**1-Methoxyindole-3-acetamide**

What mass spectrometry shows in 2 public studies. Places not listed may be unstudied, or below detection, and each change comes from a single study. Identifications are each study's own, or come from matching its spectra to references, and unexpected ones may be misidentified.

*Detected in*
- mother bulb (Corydalis yanhusuo): 1 study
- son bulb (Corydalis yanhusuo): 1 study
- fruit (Eriobotrya japonica): 1 study

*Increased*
- mother bulbs of field-grown Corydalis yanhusuo; maturity period vs expansion period: 3.7× (n=3)
- son bulbs of field-grown Corydalis yanhusuo; maturity period vs expansion period: 2.6× (n=3)